## LOC100784046, Isovaleryl-CoA dehydrogenase, mitochondrial in Glycine max

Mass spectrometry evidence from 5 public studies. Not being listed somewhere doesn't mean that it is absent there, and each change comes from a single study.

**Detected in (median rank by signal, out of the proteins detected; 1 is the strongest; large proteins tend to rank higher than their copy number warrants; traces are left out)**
• root; rank 700 of 5500 (1 study)
• radicle; rank 1400 of 3100 (1 study)
• seed; rank 1600 of 3500 (1 study)
• leaf; rank 2400 of 7200 (1 study)
• alternative protein food; rank 2300 of 4300 (1 study)